# TG 12:0_16:0_18:2

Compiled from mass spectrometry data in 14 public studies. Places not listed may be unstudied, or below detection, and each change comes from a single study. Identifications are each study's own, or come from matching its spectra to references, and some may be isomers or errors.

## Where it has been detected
liver (Mus musculus); 3 studies
whole body (Haemonchus contortus); 1 study
blood plasma (Homo sapiens); 1 study
MIA PaCa-2 cells (Homo sapiens); 1 study
PANC-1 cells (Homo sapiens); 1 study
adrenal gland (Mus musculus); 1 study
brown adipose tissue (Mus musculus); 1 study
kidney (Mus musculus); 1 study
skeletal muscle (Mus musculus); 1 study
small intestine (Mus musculus); 1 study
testis (Mus musculus); 1 study
white adipose tissue (Mus musculus); 1 study
retina (Mus musculus); 1 study
adipose tissue (Mus musculus); 1 study
blood plasma (Mus musculus); 1 study
lung (Mus musculus); 1 study
pancreatic tumor cancer cells (Mus musculus); 1 study
perigonadal white adipose tissue (Mus musculus); 1 study
brain (Mus musculus); 1 study

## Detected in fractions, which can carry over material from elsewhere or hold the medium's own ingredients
heart, mitochondria (Mus musculus); 1 study
blood plasma, lipoprotein fractions (Mus musculus); 1 study

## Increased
liver of male humanized PPARa mice | PFOA vs vehicle | 5.1× (n=5)